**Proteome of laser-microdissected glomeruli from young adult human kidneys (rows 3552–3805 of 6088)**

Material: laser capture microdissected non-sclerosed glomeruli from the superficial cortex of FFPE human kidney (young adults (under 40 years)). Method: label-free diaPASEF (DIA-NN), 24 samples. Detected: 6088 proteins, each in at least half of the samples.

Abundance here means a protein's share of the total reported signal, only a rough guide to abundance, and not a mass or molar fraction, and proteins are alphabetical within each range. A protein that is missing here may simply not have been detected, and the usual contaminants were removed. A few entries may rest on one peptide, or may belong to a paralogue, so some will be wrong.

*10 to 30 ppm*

| gene | description |
| --- | --- |
| AAAS | Aladin |
| AARSD1 | Alanyl-tRNA editing protein Aarsd1 |
| ABCB7 | Iron-sulfur clusters transporter ABCB7, mitochondrial |
| ABCF3 | ATP-binding cassette sub-family F member 3 |
| ADAM17 | Disintegrin and metalloproteinase domain-containing protein 17 |
| ADAMTSL4 | ADAMTS-like protein 4 |
| ADH6 | Alcohol dehydrogenase 6 |
| AEBP1 | Adipocyte enhancer-binding protein 1 |
| AGAP3 | Arf-GAP with GTPase, ANK repeat and PH domain-containing protein 3 |
| ALDH18A1 | Delta-1-pyrroline-5-carboxylate synthase |
| AP3M2 | AP-3 complex subunit mu-2 |
| APOA5 | Apolipoprotein A-V |
| ARAP1 | Arf-GAP with Rho-GAP domain, ANK repeat and PH domain-containing protein 1 |
| ARIH1 | E3 ubiquitin-protein ligase ARIH1 |
| ASPSCR1 | Tether containing UBX domain for GLUT4 |
| ATG4B | Cysteine protease ATG4B |
| ATM | Serine-protein kinase ATM |
| ATP11C | Phospholipid-transporting ATPase IG |
| BCL2L1 | Bcl-2-like protein 1 |
| BCR | Breakpoint cluster region protein |
| BICD2 | Protein bicaudal D homolog 2 |
| BIN3 | Bridging integrator 3 |
| BLTP3A | Bridge-like lipid transfer protein family member 3A |
| BOLA1 | BolA-like protein 1 |
| BTNL9 | Butyrophilin-like protein 9 |
| CARM1 | Histone-arginine methyltransferase CARM1 |
| CBFB | Core-binding factor subunit beta |
| CCDC47 | PAT complex subunit CCDC47 |
| CCDC85C | Coiled-coil domain-containing protein 85C |
| CD58 | Lymphocyte function-associated antigen 3 |
| CD99L2 | CD99 antigen-like protein 2 |
| CDC42EP2 | Cdc42 effector protein 2 |
| CDC42EP5 | Cdc42 effector protein 5 |
| CDK16 | Cyclin-dependent kinase 16 |
| CDK5 | Cyclin-dependent kinase 5 |
| CEMIP2 | Cell surface hyaluronidase CEMIP2 |
| CFAP298 | Cilia- and flagella-associated protein 298 |
| CFAP54 | Cilia- and flagella-associated protein 54 |
| CHERP | Calcium homeostasis endoplasmic reticulum protein |
| CHI3L1 | Chitinase-3-like protein 1 |
| CHL1 | Neural cell adhesion molecule L1-like protein |
| CLMN | Calmin |
| CLPP | ATP-dependent Clp protease proteolytic subunit, mitochondrial |
| CNOT3 | CCR4-NOT transcription complex subunit 3 |
| COG5 | Conserved oligomeric Golgi complex subunit 5 |
| COG6 | Conserved oligomeric Golgi complex subunit 6 |
| COMTD1 | Catechol O-methyltransferase domain-containing protein 1 |
| COX17 | Cytochrome c oxidase copper chaperone |
| CRACD | Capping protein-inhibiting regulator of actin dynamics |
| CRADD | Death domain-containing protein CRADD |
| CRELD1 | Protein disulfide isomerase CRELD1 |
| CRP | C-reactive protein |
| CSTF3 | Cleavage stimulation factor subunit 3 |
| CUL1 | Cullin-1 |
| CUX1 | Protein CASP |
| CYP4F2 | Cytochrome P450 4F2 |
| CYRIB | CYFIP-related Rac1 interactor B |
| DCAKD | Dephospho-CoA kinase domain-containing protein |
| DHTKD1 | 2-oxoadipate dehydrogenase complex component E1 |
| DHX36 | ATP-dependent DNA/RNA helicase DHX36 |
| DIS3 | Exosome complex exonuclease RRP44 |
| DMAC2L | ATP synthase subunit s, mitochondrial |
| DNAJB4 | DnaJ homolog subfamily B member 4 |
| DPF2 | Zinc finger protein ubi-d4 |
| DPY19L3 | Protein C-mannosyl-transferase DPY19L3 |
| EPM2AIP1 | EPM2A-interacting protein 1 |
| EPS8 | Epidermal growth factor receptor kinase substrate 8 |
| ERBB2 | Receptor tyrosine-protein kinase erbB-2 |
| FAM20B | Glycosaminoglycan xylosylkinase |
| FAM3C | Protein FAM3C |
| FBXL8 | F-box/LRR-repeat protein 8 |
| FLRT3 | Leucine-rich repeat transmembrane protein FLRT3 |
| FLT4 | Vascular endothelial growth factor receptor 3 |
| FMC1 | Protein FMC1 homolog |
| G3BP2 | Ras GTPase-activating protein-binding protein 2 |
| GCHFR | GTP cyclohydrolase 1 feedback regulatory protein |
| GIGYF2 | GRB10-interacting GYF protein 2 |
| GIPC2 | PDZ domain-containing protein GIPC2 |
| GJA3 | Gap junction alpha-3 protein |
| GLB1 | Beta-galactosidase |
| GOLGA3 | Golgin subfamily A member 3 |
| GOLGA4 | Golgin subfamily A member 4 |
| GOLGA5 | Golgin subfamily A member 5 |
| GP1BA | Platelet glycoprotein Ib alpha chain |
| GPRC5B | G-protein coupled receptor family C group 5 member B |
| GUK1 | Guanylate kinase |
| HECTD1 | E3 ubiquitin-protein ligase HECTD1 |
| HLA-F | HLA class I histocompatibility antigen, alpha chain F |
| HOMER3 | Homer protein homolog 3 |
| HSD17B11 | Estradiol 17-beta-dehydrogenase 11 |
| ICAM2 | Intercellular adhesion molecule 2 |
| IGLV3-25 | Immunoglobulin lambda variable 3-25 |
| IMPDH1 | Inosine-5'-monophosphate dehydrogenase 1 |
| ITIH3 | Inter-alpha-trypsin inhibitor heavy chain H3 |
| ITSN2 | Intersectin-2 |
| KYAT3 | Kynurenine--oxoglutarate transaminase 3 |
| L3HYPDH | Trans-3-hydroxy-L-proline dehydratase |
| LEMD3 | Inner nuclear membrane protein Man1 |
| LIPC | Hepatic triacylglycerol lipase |
| LLGL1 | Lethal(2) giant larvae protein homolog 1 |
| LRCH1 | Leucine-rich repeat and calponin homology domain-containing protein 1 |
| LSS | Lanosterol synthase |
| LZTS2 | Leucine zipper putative tumor suppressor 2 |
| MAPRE2 | Microtubule-associated protein RP/EB family member 2 |
| MB21D2 | Nucleotidyltransferase MB21D2 |
| MBNL1 | Muscleblind-like protein 1 |
| MCRIP1 | Mapk-regulated corepressor-interacting protein 1 |
| METTL3 | N(6)-adenosine-methyltransferase catalytic subunit METTL3 |
| MGMT | Methylated-DNA--protein-cysteine methyltransferase |
| MIA3 | Transport and Golgi organization protein 1 homolog |
| MICAL3 | [F-actin]-monooxygenase MICAL3 |
| MLYCD | Malonyl-CoA decarboxylase, mitochondrial |
| MMAA | Methylmalonic aciduria type A protein, mitochondrial |
| MPI | Mannose-6-phosphate isomerase |
| MPP1 | 55 kDa erythrocyte membrane protein |
| MRPL15 | Large ribosomal subunit protein uL15m |
| MRPL24 | Large ribosomal subunit protein uL24m |
| MRPS28 | Small ribosomal subunit protein bS1m |
| MTREX | Exosome RNA helicase MTR4 |
| MYBBP1A | Myb-binding protein 1A |
| MYCBP2 | E3 ubiquitin-protein ligase MYCBP2 |
| MYDGF | Myeloid-derived growth factor |
| MYEF2 | Myelin expression factor 2 |
| MYO5C | Unconventional myosin-Vc |
| NCCRP1 | F-box only protein 50 |
| NDUFAF4 | NADH dehydrogenase [ubiquinone] 1 alpha subcomplex assembly factor 4 |
| NHP2 | H/ACA ribonucleoprotein complex subunit 2 |
| NMRAL1 | NmrA-like family domain-containing protein 1 |
| NUDT12 | NAD-capped RNA hydrolase NUDT12 |
| NUP153 | Nuclear pore complex protein Nup153 |
| NUP155 | Nuclear pore complex protein Nup155 |
| NUP160 | Nuclear pore complex protein Nup160 |
| NUP214 | Nuclear pore complex protein Nup214 |
| NUP43 | Nucleoporin Nup43 |
| NUP98 | Nuclear pore complex protein Nup98-Nup96 |
| OAF | Out at first protein homolog |
| OGA | Protein O-GlcNAcase |
| OSBPL8 | Oxysterol-binding protein-related protein 8 |
| OSGEP | tRNA N6-adenosine threonylcarbamoyltransferase |
| OVCA2 | Esterase OVCA2 |
| OXA1L | Mitochondrial inner membrane protein OXA1L |
| PAK4 | Serine/threonine-protein kinase PAK 4 |
| PALM3 | Paralemmin-3 |
| PALS2 | Protein PALS2 |
| PAPSS2 | Bifunctional 3'-phosphoadenosine 5'-phosphosulfate synthase 2 |
| PARP4 | Protein mono-ADP-ribosyltransferase PARP4 |
| PCNA | Proliferating cell nuclear antigen |
| PCOLCE | Procollagen C-endopeptidase enhancer 1 |
| PDCL3 | Phosducin-like protein 3 |
| PDE4DIP | Myomegalin |
| PEX11B | Peroxisomal membrane protein 11B |
| PF4 | Platelet factor 4 |
| PFDN4 | Prefoldin subunit 4 |
| PHKG2 | Phosphorylase b kinase gamma catalytic chain, liver/testis isoform |
| PHYHD1 | Phytanoyl-CoA dioxygenase domain-containing protein 1 |
| PI4K2A | Phosphatidylinositol 4-kinase type 2-alpha |
| PLBD1 | Phospholipase B-like 1 |
| PLOD1 | Procollagen-lysine,2-oxoglutarate 5-dioxygenase 1 |
| PLSCR1 | Phospholipid scramblase 1 |
| PLTP | Phospholipid transfer protein |
| PLVAP | Plasmalemma vesicle-associated protein |
| PLXND1 | Plexin-D1 |
| POLB | DNA polymerase beta |
| POLDIP3 | Polymerase delta-interacting protein 3 |
| POLR1C | DNA-directed RNA polymerases I and III subunit RPAC1 |
| POLR2L | DNA-directed RNA polymerases I, II, and III subunit RPABC5 |
| PPAT | Amidophosphoribosyltransferase |
| PPIL1 | Peptidyl-prolyl cis-trans isomerase-like 1 |
| PPIP5K2 | Inositol hexakisphosphate and diphosphoinositol-pentakisphosphate kinase 2 |
| PPOX | Protoporphyrinogen oxidase |
| PPP2R5A | Serine/threonine-protein phosphatase 2A 56 kDa regulatory subunit alpha isoform |
| PPP3CB | Serine/threonine-protein phosphatase 2B catalytic subunit beta isoform |
| PRKAA2 | 5'-AMP-activated protein kinase catalytic subunit alpha-2 |
| PRKD1 | Serine/threonine-protein kinase D1 |
| PRMT6 | Protein arginine N-methyltransferase 6 |
| PRPF38A | Pre-mRNA-splicing factor 38A |
| PTPN14 | Tyrosine-protein phosphatase non-receptor type 14 |
| PTPRD | Receptor-type tyrosine-protein phosphatase delta |
| PUS1 | Pseudouridylate synthase 1 homolog |
| PYCR3 | Pyrroline-5-carboxylate reductase 3 |
| QPCTL | Glutaminyl-peptide cyclotransferase-like protein |
| RAB13 | Ras-related protein Rab-13 |
| RAB3D | Ras-related protein Rab-3D |
| RAB3GAP1 | Rab3 GTPase-activating protein catalytic subunit |
| RAB9A | Ras-related protein Rab-9A |
| RAE1 | mRNA export factor RAE1 |
| RANBP3 | Ran-binding protein 3 |
| RAVER1 | Ribonucleoprotein PTB-binding 1 |
| RBM42 | RNA-binding protein 42 |
| RELL1 | RELT-like protein 1 |
| RGN | Regucalcin |
| RHPN1 | Rhophilin-1 |
| RIMOC1 | RAB7A-interacting MON1-CCZ1 complex subunit 1 |
| RNF123 | E3 ubiquitin-protein ligase RNF123 |
| RNF31 | E3 ubiquitin-protein ligase RNF31 |
| RNF40 | E3 ubiquitin-protein ligase BRE1B |
| RPIA | Ribose-5-phosphate isomerase |
| S100A12 | Protein S100-A12 |
| S100A16 | Protein S100-A16 |
| SAA1 | Serum amyloid A-1 protein |
| SBF1 | Myotubularin-related protein 5 |
| SCD5 | Stearoyl-CoA desaturase 5 |
| SEPSECS | O-phosphoseryl-tRNA(Sec) selenium transferase |
| SF3A2 | Splicing factor 3A subunit 2 |
| SF3B4 | Splicing factor 3B subunit 4 |
| SH3D19 | SH3 domain-containing protein 19 |
| SHROOM2 | Protein Shroom2 |
| SHTN1 | Shootin-1 |
| SIN3A | Paired amphipathic helix protein Sin3a |
| SLC12A7 | Solute carrier family 12 member 7 |
| SLC16A2 | Monocarboxylate transporter 8 |
| SLC17A3 | Sodium-dependent phosphate transport protein 4 |
| SLC22A12 | Solute carrier family 22 member 12 |
| SMAD4 | Mothers against decapentaplegic homolog 4 |
| SNX33 | Sorting nexin-33 |
| STK25 | Serine/threonine-protein kinase 25 |
| STS | Steryl-sulfatase |
| STX5 | Syntaxin-5 |
| TAB1 | TGF-beta-activated kinase 1 and MAP3K7-binding protein 1 |
| TACC2 | Transforming acidic coiled-coil-containing protein 2 |
| TAF15 | TATA-binding protein-associated factor 2N |
| TAMALIN | Protein TAMALIN |
| TBC1D10A | TBC1 domain family member 10A |
| TBC1D2B | TBC1 domain family member 2B |
| TBC1D5 | TBC1 domain family member 5 |
| TBL1XR1 | F-box-like/WD repeat-containing protein TBL1XR1 |
| TCIRG1 | V-type proton ATPase 116 kDa subunit a 3 |
| TGFBRAP1 | Transforming growth factor-beta receptor-associated protein 1 |
| THOC6 | THO complex subunit 6 |
| TIGAR | Fructose-2,6-bisphosphatase TIGAR |
| TIMM22 | Mitochondrial import inner membrane translocase subunit Tim22 |
| TIMMDC1 | Complex I assembly factor TIMMDC1, mitochondrial |
| TM9SF1 | Transmembrane 9 superfamily member 1 |
| TMEM266 | Transmembrane protein 266 |
| TMEM63A | Mechanosensitive cation channel TMEM63A |
| TNFAIP2 | Tumor necrosis factor alpha-induced protein 2 |
| TOM1L1 | TOM1-like protein 1 |
| TOMM34 | Mitochondrial import receptor subunit TOM34 |
| TP53RK | EKC/KEOPS complex subunit TP53RK |
| TRAM1 | Translocating chain-associated membrane protein 1 |
| TSC22D1 | TSC22 domain family protein 1 |
| TTC39B | Tetratricopeptide repeat protein 39B |
| TUBGCP6 | Gamma-tubulin complex component 6 |
| UBE2Q1 | Ubiquitin-conjugating enzyme E2 Q1 |
| UBE2R2 | Ubiquitin-conjugating enzyme E2 R2 |
| UBXN7 | UBX domain-containing protein 7 |
| UPF2 | Regulator of nonsense transcripts 2 |
| USP24 | Ubiquitin carboxyl-terminal hydrolase 24 |
| VPS39 | Vam6/Vps39-like protein |
| WDR11 | WD repeat-containing protein 11 |
| WDR18 | WD repeat-containing protein 18 |
| WDR81 | WD repeat-containing protein 81 |
| XRCC1 | DNA repair protein XRCC1 |
| ZPR1 | Zinc finger protein ZPR1 |